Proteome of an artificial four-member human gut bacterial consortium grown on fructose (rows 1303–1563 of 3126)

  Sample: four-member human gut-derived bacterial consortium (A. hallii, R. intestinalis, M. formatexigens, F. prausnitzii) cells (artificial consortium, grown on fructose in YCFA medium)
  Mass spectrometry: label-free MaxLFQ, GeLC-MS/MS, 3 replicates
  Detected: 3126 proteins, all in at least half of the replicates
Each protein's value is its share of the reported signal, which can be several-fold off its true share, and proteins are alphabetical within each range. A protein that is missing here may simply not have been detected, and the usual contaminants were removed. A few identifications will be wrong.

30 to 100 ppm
  CS1B02G325100.1
  CS2A02G223600.1.cds1
  CS2A02G247300.3
  CS2A02G297500.1
  CS3D02G359900.1
  CS4B02G323000.1
  CS5A02G118900.1
  CS6A02G267300.1
  CS6B02G082300.1
  CS7A02G547500.1
  CS7B02G197000.2
  CSU02G270000.1.cds1
  EET58196.1, sodium pump decarboxylase, gamma subunit from Marvinbryantia formatexigens
  EET58215.1, branched-chain-amino-acid transaminase from Marvinbryantia formatexigens
  EET58236.1, Creatinase from Marvinbryantia formatexigens
  EET58256.1, glucose-1-phosphate adenylyltransferase, GlgD subunit from Marvinbryantia formatexigens
  EET58426.1, ribosomal protein L27 from Marvinbryantia formatexigens
  EET58457.1, histidinol dehydrogenase from Marvinbryantia formatexigens
  EET58499.1, hypothetical protein BRYFOR_09506 from Marvinbryantia formatexigens
  EET58624.1, putative transcription termination factor NusA from Marvinbryantia formatexigens
  EET58887.1, serine--tRNA ligase from Marvinbryantia formatexigens
  EET59003.1, rubredoxin from Marvinbryantia formatexigens
  EET59161.1, hypothetical protein BRYFOR_08875 from Marvinbryantia formatexigens
  EET59387.1, kinase, PfkB family from Marvinbryantia formatexigens
  EET59394.1, 3-isopropylmalate dehydratase, small subunit from Marvinbryantia formatexigens
  EET59552.1, hypothetical protein BRYFOR_08408 from Marvinbryantia formatexigens
  EET59558.1, toxic anion resistance protein TelA from Marvinbryantia formatexigens
  EET59595.1, phosphorylase, glycogen/starch/alpha-glucan family from Marvinbryantia formatexigens
  EET59792.1, L-arabinose isomerase from Marvinbryantia formatexigens
  EET59807.1, YqeY-like protein from Marvinbryantia formatexigens
  EET59876.1, orotidine 5'-phosphate decarboxylase from Marvinbryantia formatexigens
  EET59896.1, hypothetical protein BRYFOR_08019 from Marvinbryantia formatexigens
  EET59963.1, ABC transporter, substrate-binding protein, family 5 from Marvinbryantia formatexigens
  EET60069.1, cell division protein FtsZ from Marvinbryantia formatexigens
  EET60193.1, chaperone protein DnaJ from Marvinbryantia formatexigens
  EET60199.1, hypothetical protein BRYFOR_07759 from Marvinbryantia formatexigens
  EET60214.1, glutamate N-acetyltransferase/amino-acid acetyltransferase from Marvinbryantia formatexigens
  EET60277.1, ABC transporter, solute-binding protein from Marvinbryantia formatexigens
  EET60829.1, periplasmic binding protein from Marvinbryantia formatexigens
  EET60836.1, putative chlorophyll synthesis pathway protein BchC from Marvinbryantia formatexigens
  EET60862.1, hypothetical protein BRYFOR_07325 from Marvinbryantia formatexigens
  EET61009.1, preprotein translocase, YajC subunit from Marvinbryantia formatexigens
  EET61028.1, cysteine synthase A from Marvinbryantia formatexigens
  EET61097.1, CobW/P47K family protein from Marvinbryantia formatexigens
  EET61100.1, nitroreductase family protein from Marvinbryantia formatexigens
  EET61572.1, hypothetical protein BRYFOR_06255 from Marvinbryantia formatexigens
  EET61596.1, hypothetical protein BRYFOR_06279 from Marvinbryantia formatexigens
  EET61615.1, DNA-binding regulatory protein, YebC/PmpR family from Marvinbryantia formatexigens
  EET61659.1, hypothetical protein BRYFOR_06342 from Marvinbryantia formatexigens
  EET61660.1, 4Fe-4S binding domain protein from Marvinbryantia formatexigens
  EET61927.1, ribosomal protein L20 from Marvinbryantia formatexigens
  EET62125.1, ABC transporter, solute-binding protein from Marvinbryantia formatexigens
  EET62219.1, dihydrodipicolinate synthase from Marvinbryantia formatexigens
  EET62315.1, putative leucine--tRNA ligase from Marvinbryantia formatexigens
  EET62771.1, ribosomal protein L9 from Marvinbryantia formatexigens
  EET62817.1, glucuronate isomerase from Marvinbryantia formatexigens
  EET62846.1, ABC transporter, solute-binding protein from Marvinbryantia formatexigens
  EET62889.1, hypothetical protein BRYFOR_05240 from Marvinbryantia formatexigens
  WP_005344623.1, 30S ribosomal protein S11
  WP_005344638.1, 50S ribosomal protein L13
  WP_005922666.1, ThiF family adenylyltransferase from Faecalibacterium prausnitzii
  WP_005928402.1, peptide chain release factor 3 from Faecalibacterium prausnitzii
  WP_005928840.1, sugar transporter from Faecalibacterium prausnitzii
  WP_005928855.1, ornithine carbamoyltransferase from Faecalibacterium prausnitzii
  WP_005928872.1, argininosuccinate lyase from Faecalibacterium prausnitzii
  WP_005928891.1, Metal-dependent protein hydrolase from Faecalibacterium prausnitzii
  WP_005928914.1, branched-chain amino acid aminotransferase from Faecalibacterium prausnitzii
  WP_005929018.1, galactose mutarotase from Faecalibacterium prausnitzii
  WP_005929111.1, DNA gyrase subunit A from Faecalibacterium prausnitzii
  WP_005929265.1, carbamoyl-phosphate synthase large subunit from Faecalibacterium prausnitzii
  WP_005929282.1, serine O-acetyltransferase from Faecalibacterium prausnitzii
  WP_005929319.1, ABC transporter ATP-binding protein from Faecalibacterium prausnitzii
  WP_005929599.1, DUF3048 domain-containing protein from Faecalibacterium prausnitzii
  WP_005929618.1, helix-turn-helix transcriptional regulator from Faecalibacterium prausnitzii
  WP_005930048.1, UDP-N-acetylmuramoyl-L-alanyl-D-glutamate--2,6-diaminopimelate ligase from Faecalibacterium prausnitzii
  WP_005930056.1, undecaprenyldiphospho-muramoylpentapeptide beta-N-acetylglucosaminyltransferase from Faecalibacterium prausnitzii
  WP_005930069.1, 16S rRNA (cytosine(1402)-N(4))-methyltransferase RsmH from Faecalibacterium prausnitzii
  WP_005930473.1, response regulator from Faecalibacterium prausnitzii
  WP_005930988.1, Trk system potassium transporter TrkA from Faecalibacterium prausnitzii
  WP_005931030.1, NAD(+) synthase from Faecalibacterium prausnitzii
  WP_005931155.1, hypothetical protein from Faecalibacterium prausnitzii
  WP_005931300.1, zinc dependent phospholipase C family protein from Faecalibacterium prausnitzii
  WP_005931562.1, ATP-dependent zinc metalloprotease FtsH from Faecalibacterium prausnitzii
  WP_005931565.1, hypothetical protein from Faecalibacterium prausnitzii
  WP_005931608.1, type II restriction endonuclease NgoMIV from Faecalibacterium prausnitzii
  WP_005931883.1, NADH:flavin oxidoreductase from Faecalibacterium prausnitzii
  WP_005932164.1, Ig domain-containing protein from Faecalibacterium prausnitzii
  WP_005932195.1, phosphoribosylglycinamide formyltransferase from Faecalibacterium prausnitzii
  WP_005932324.1, NfeD family protein from Faecalibacterium prausnitzii
  WP_005932700.1, 23S rRNA (adenine(2503)-C(2))-methyltransferase RlmN from Faecalibacterium prausnitzii
  WP_005932725.1, glutamate-5-semialdehyde dehydrogenase from Faecalibacterium prausnitzii
  WP_005932873.1, YihA family ribosome biogenesis GTP-binding protein from Faecalibacterium prausnitzii
  WP_005932913.1, tRNA 4-thiouridine(8) synthase ThiI from Faecalibacterium prausnitzii
  WP_005932972.1, aminotransferase class I/II-fold pyridoxal phosphate-dependent enzyme from Faecalibacterium prausnitzii
  WP_005933052.1, TlpA family protein disulfide reductase from Faecalibacterium prausnitzii
  WP_005933082.1, ATP synthase F1 subunit gamma from Faecalibacterium prausnitzii
  WP_005933085.1, ATP synthase F0 subunit C from Faecalibacterium prausnitzii
  WP_005933894.1, Mrp/NBP35 family ATP-binding protein from Faecalibacterium prausnitzii
  WP_005934091.1, alpha-glucosidase from Faecalibacterium prausnitzii
  WP_005934257.1 from Faecalibacterium prausnitzii
  WP_005934514.1, nucleoside hydrolase from Faecalibacterium prausnitzii
  WP_005934516.1, C39 family peptidase from Faecalibacterium prausnitzii
  WP_005934518.1, uridine kinase from Faecalibacterium prausnitzii
  WP_005934524.1, Rrf2 family transcriptional regulator from Faecalibacterium prausnitzii
  WP_005934625.1, sugar O-acetyltransferase from Faecalibacterium prausnitzii
  WP_005934652.1, GNAT family N-acetyltransferase from Faecalibacterium prausnitzii
  WP_005934693.1, DUF1015 domain-containing protein from Faecalibacterium prausnitzii
  WP_005934774.1, hypothetical protein from Faecalibacterium prausnitzii
  WP_005934838.1, LacI family transcriptional regulator from Faecalibacterium prausnitzii
  WP_005934867.1, Holliday junction branch migration protein RuvA from Faecalibacterium prausnitzii
  WP_005934872.1, VOC family protein from Faecalibacterium prausnitzii
  WP_005934956.1, acyl--CoA ligase from Faecalibacterium prausnitzii
  WP_005935015.1, cobalt chelatase from Faecalibacterium prausnitzii
  WP_005935040.1, carboxypeptidase M32 from Faecalibacterium prausnitzii
  WP_005935135.1, ABC transporter ATP-binding protein from Faecalibacterium prausnitzii
  WP_005935167.1, hypothetical protein from Faecalibacterium prausnitzii
  WP_005935188.1, ABC transporter ATP-binding protein from Faecalibacterium prausnitzii
  WP_005935331.1, hypothetical protein from Faecalibacterium prausnitzii
  WP_005935340.1, amino acid ABC transporter permease from Faecalibacterium prausnitzii
  WP_005935655.1, patatin family protein from Faecalibacterium prausnitzii
  WP_005935899.1, cell division protein FtsK from Faecalibacterium prausnitzii
  WP_005936432.1, AAA family ATPase from Faecalibacterium prausnitzii
  WP_005936523.1, Lrp/AsnC family transcriptional regulator from Faecalibacterium prausnitzii
  WP_005936533.1, GNAT family N-acetyltransferase from Faecalibacterium prausnitzii
  WP_006855134.1, hypothetical protein from Roseburia intestinalis
  WP_006855193.1, cell division ATP-binding protein FtsE from Roseburia intestinalis
  WP_006855203.1, RNA-binding protein from Roseburia intestinalis
  WP_006855620.1, alpha/beta hydrolase from Roseburia intestinalis
  WP_006855621.1, methyl-accepting chemotaxis protein from Roseburia intestinalis
  WP_006855625.1, glutamine--fructose-6-phosphate transaminase (isomerizing) from Roseburia intestinalis
  WP_006855637.1, hypothetical protein from Roseburia intestinalis
  WP_006855648.1, 5-(carboxyamino)imidazole ribonucleotide mutase
  WP_006855684.1, ABC transporter ATP-binding protein
  WP_006855720.1, cyclic nucleotide-binding protein from Roseburia intestinalis
  WP_006855758.1, imidazole glycerol phosphate synthase subunit HisF from Roseburia intestinalis
  WP_006855851.1, DUF4190 domain-containing protein from Roseburia intestinalis
  WP_006855862.1, cyclomaltodextrinase from Roseburia intestinalis
  WP_006855874.1, trypsin-like serine protease from Roseburia intestinalis
  WP_006855953.1, XTP/dITP diphosphatase from Roseburia intestinalis
  WP_006855961.1, glutamate-5-semialdehyde dehydrogenase from Roseburia intestinalis
  WP_006856014.1, gluconate 5-dehydrogenase from Roseburia intestinalis
  WP_006856055.1, guanylate kinase from Roseburia intestinalis
  WP_006856060.1, 16S rRNA (guanine(966)-N(2))-methyltransferase RsmD from Roseburia intestinalis
  WP_006856207.1, low specificity L-threonine aldolase from Roseburia intestinalis
  WP_006856277.1, UDP-N-acetylmuramate--L-alanine ligase from Roseburia intestinalis
  WP_006856355.1, aminotransferase class I/II-fold pyridoxal phosphate-dependent enzyme from Roseburia intestinalis
  WP_006856389.1, alpha-N-arabinofuranosidase from Roseburia intestinalis
  WP_006856481.1, purine permease from Roseburia intestinalis
  WP_006856507.1, HAD family hydrolase from Roseburia intestinalis
  WP_006856512.1, hypothetical protein from Roseburia intestinalis
  WP_006856623.1, sugar ABC transporter permease from Roseburia intestinalis
  WP_006856627.1, LacI family transcriptional regulator from Roseburia intestinalis
  WP_006856639.1, zinc-binding dehydrogenase from Roseburia intestinalis
  WP_006856800.1, glycosidase from Roseburia intestinalis
  WP_006856949.1, NAD(P)/FAD-dependent oxidoreductase from Roseburia intestinalis
  WP_006856999.1
  WP_006857014.1, 4-hydroxy-tetrahydrodipicolinate synthase from Roseburia intestinalis
  WP_006857021.1, N-carbamoylputrescine amidase from Roseburia intestinalis
  WP_006857087.1, methionine--tRNA ligase from Roseburia intestinalis
  WP_006857090.1, FAD-dependent oxidoreductase from Roseburia intestinalis
  WP_006857409.1, aldo/keto reductase from Roseburia intestinalis
  WP_006857471.1, chemotaxis protein CheC from Roseburia intestinalis
  WP_006857475.1, flagellar biosynthesis protein FlhF from Roseburia intestinalis
  WP_006857493.1, hypothetical protein from Roseburia intestinalis
  WP_006857587.1, flagellar brake protein from Roseburia intestinalis
  WP_006857699.1, NUDIX hydrolase from Roseburia intestinalis
  WP_006857736.1, DNA gyrase subunit A
  WP_006857767.1, beta-glucosidase from Roseburia intestinalis
  WP_006857775.1, F0F1 ATP synthase subunit B from Roseburia intestinalis
  WP_006857824.1, aminotransferase class I/II-fold pyridoxal phosphate-dependent enzyme from Roseburia intestinalis
  WP_006857932.1, ABC transporter substrate-binding protein/permease from Roseburia intestinalis
  WP_006857936.1, bifunctional phosphoserine phosphatase/homoserine phosphotransferase ThrH from Roseburia intestinalis
  WP_006858098.1, transketolase from Roseburia intestinalis
  WP_006858100.1, L-arabinose isomerase from Roseburia intestinalis
  WP_006858131.1, preprotein translocase subunit SecG from Roseburia intestinalis
  WP_006858173.1, flavin reductase from Roseburia intestinalis
  WP_006858202.1, DUF342 domain-containing protein from Roseburia intestinalis
  WP_006858264.1, galactokinase from Roseburia intestinalis
  WP_006858308.1, molybdopterin dehydrogenase from Roseburia intestinalis
  WP_006858309.1, 2Fe-2S iron-sulfur cluster binding domain-containing protein from Roseburia intestinalis
  WP_006858330.1, methylglyoxal synthase
  WP_006858340.1, D-tyrosyl-tRNA(Tyr) deacylase from Roseburia intestinalis
  WP_006858382.1, hypothetical protein from Roseburia intestinalis
  WP_006858448.1, ATP-dependent metallopeptidase FtsH/Yme1/Tma family protein from Roseburia intestinalis
  WP_006858541.1, signal recognition particle protein from Roseburia intestinalis
  WP_006858561.1, 23S rRNA (guanosine(2251)-2'-O)-methyltransferase RlmB
  WP_006858562.1, cysteine--tRNA ligase from Roseburia intestinalis
  WP_006858578.1, acyl-CoA thioesterase from Roseburia intestinalis
  WP_006858608.1, RNA-binding transcriptional accessory protein from Roseburia intestinalis
  WP_006858636.1, extracellular solute-binding protein from Roseburia intestinalis
  WP_006858706.1, YbaB/EbfC family nucleoid-associated protein
  WP_006858876.1, metal-dependent transcriptional regulator from Roseburia intestinalis
  WP_006858921.1, RNA degradosome polyphosphate kinase from Roseburia intestinalis
  WP_006859003.1, HD domain-containing protein from Roseburia intestinalis
  WP_006859005.1, response regulator transcription factor from Roseburia intestinalis
  WP_006859069.1, helix-turn-helix domain-containing protein from Roseburia intestinalis
  WP_006859129.1, peptide chain release factor 1
  WP_006859256.1, Stk1 family PASTA domain-containing Ser/Thr kinase from Roseburia intestinalis
  WP_015520349.1, molecular chaperone HtpG from Roseburia intestinalis
  WP_015520729.1, imidazoleglycerol-phosphate dehydratase HisB from Roseburia intestinalis
  WP_015520760.1, FAD-dependent thymidylate synthase from Roseburia intestinalis
  WP_015521110.1, preprotein translocase subunit SecE
  WP_015521386.1, chromosomal replication initiator protein DnaA from Roseburia intestinalis
  WP_015521580.1, amidophosphoribosyltransferase from Roseburia intestinalis
  WP_015522214.1, formate C-acetyltransferase from Roseburia intestinalis
  WP_015522301.1, ribose 5-phosphate isomerase B from Roseburia intestinalis
  WP_015522327.1, folate family ECF transporter S component from Roseburia intestinalis
  WP_015559741.1, bifunctional phosphopantothenoylcysteine decarboxylase/phosphopantothenate--cysteine ligase CoaBC from Roseburia intestinalis
  WP_015560053.1, type I glutamate--ammonia ligase from Roseburia intestinalis
  WP_015560648.1, homoserine O-succinyltransferase from Roseburia intestinalis
  WP_021906718.1, IMP dehydrogenase
  WP_021907125.1, hypothetical protein
  WP_021907933.1, 30S ribosomal protein S2
  WP_021908062.1, 50S ribosomal protein L17
  WP_021908168.1, 50S ribosomal protein L20
  WP_022112191.1, response regulator transcription factor from Roseburia intestinalis
  WP_022112518.1, flavodoxin-dependent (E)-4-hydroxy-3-methylbut-2-enyl-diphosphate synthase from Roseburia intestinalis
  WP_022113005.1, redox-sensing transcriptional repressor Rex from Roseburia intestinalis
  WP_022113200.1, ParA family protein from Roseburia intestinalis
  WP_035393214.1, esterase family protein from Faecalibacterium prausnitzii
  WP_035393217.1, HAD family phosphatase from Faecalibacterium prausnitzii
  WP_035393233.1, stage 0 sporulation family protein from Faecalibacterium prausnitzii
  WP_035393327.1, 3-phosphoserine/phosphohydroxythreonine transaminase from Faecalibacterium prausnitzii
  WP_035393701.1, ROK family protein from Faecalibacterium prausnitzii
  WP_035393714.1, sugar phosphate isomerase/epimerase from Faecalibacterium prausnitzii
  WP_035393719.1, DNA polymerase III subunit gamma/tau from Faecalibacterium prausnitzii
  WP_035393747.1, 16S rRNA processing protein RimM from Faecalibacterium prausnitzii
  WP_035393759.1, ATP-dependent zinc metalloprotease FtsH from Faecalibacterium prausnitzii
  WP_035393799.1, ATP-binding protein from Faecalibacterium prausnitzii
  WP_035394030.1, glycosyltransferase family 4 protein from Faecalibacterium prausnitzii
  WP_035394041.1, ribosome small subunit-dependent GTPase A from Faecalibacterium prausnitzii
  WP_035394417.1, cysteine hydrolase from Faecalibacterium prausnitzii
  WP_035394648.1, type 1 glutamine amidotransferase-like domain-containing protein from Faecalibacterium prausnitzii
  WP_035395067.1, ATP-dependent chaperone ClpB from Faecalibacterium prausnitzii
  WP_044998431.1, nucleoid-associated protein from Roseburia intestinalis
  WP_044998453.1, substrate-binding domain-containing protein from Roseburia intestinalis
  WP_044998471.1, 3-hydroxyacyl-ACP dehydratase FabZ from Roseburia intestinalis
  WP_044998696.1, YicC family protein from Roseburia intestinalis
  WP_044999180.1, DUF4446 family protein from Roseburia intestinalis
  WP_055194038.1, UDP-galactopyranose mutase from Roseburia intestinalis
  WP_055195947.1, adenine deaminase from Roseburia intestinalis
  WP_082241366.1, transcription antitermination factor NusB from Roseburia intestinalis
  WP_082241381.1, bifunctional glutamate N-acetyltransferase/amino-acid acetyltransferase ArgJ from Roseburia intestinalis
  WP_096238961.1, single-stranded DNA-binding protein from Anaerobutyricum hallii
  WP_096239363.1, ATP-dependent Clp endopeptidase proteolytic subunit ClpP from Anaerobutyricum hallii
  WP_096239402.1, acetate kinase from Anaerobutyricum hallii
  WP_096239530.1, PTS mannose transporter subunit IIAB from Anaerobutyricum hallii
  WP_096241115.1, DNA-directed RNA polymerase subunit alpha from Anaerobutyricum hallii
  WP_097770577.1, cyclodeaminase/cyclohydrolase family protein from Faecalibacterium prausnitzii
  WP_097773359.1, virion core protein (lumpy skin disease virus) from Faecalibacterium prausnitzii
  WP_099357172.1, hypothetical protein from Faecalibacterium prausnitzii
  WP_099357193.1, molybdopterin dehydrogenase from Faecalibacterium prausnitzii
  WP_099357218.1, M23 family metallopeptidase from Faecalibacterium prausnitzii
  WP_099357219.1, FAD:protein FMN transferase from Faecalibacterium prausnitzii
  WP_099357279.1, molecular chaperone DnaK from Faecalibacterium prausnitzii
  WP_118412991.1, CTP synthase from Roseburia intestinalis
  WP_118772622.1, HAMP domain-containing protein from Roseburia intestinalis
  WP_134523055.1, glycosyl transferase from Roseburia intestinalis
  WP_134523267.1, aminoacyl-histidine dipeptidase from Roseburia intestinalis
  WP_134523303.1, ribosome maturation factor RimP from Roseburia intestinalis
  WP_147585100.1, phosphoribosylformylglycinamidine synthase from Faecalibacterium prausnitzii